Title: Sus scrofa TXNDC9, thioredoxin domain containing 9

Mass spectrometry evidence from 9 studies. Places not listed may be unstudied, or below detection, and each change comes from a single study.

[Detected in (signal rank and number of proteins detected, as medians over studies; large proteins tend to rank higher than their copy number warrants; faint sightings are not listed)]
  granulosa cells  rank 1900 of 4300 (1 study)
  pancreatic ductal organoids  rank 2800 of 8300 (1 study)
  left ventricle  rank 2300 of 5000 (1 study)
  right ventricle  rank 2500 of 5000 (1 study)
  left atrium  rank 2600 of 5200 (1 study)
  right atrium  rank 2600 of 5200 (1 study)
  liver  rank 2900 of 5600 (1 study)
  pancreas  rank 3200 of 6500 (2 studies, 2500 to 3800)
  endometrium  rank 2900 of 5100 (1 study)
  caudate nucleus  rank 3200 of 5100 (1 study)
  longissimus dorsi muscle  rank 3400 of 5100 (1 study)

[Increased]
  6 months vs 0 months old, large-body Lijiang pigs, in longissimus dorsi muscle of large-body Lijiang pigs: 1.5-fold (n=3)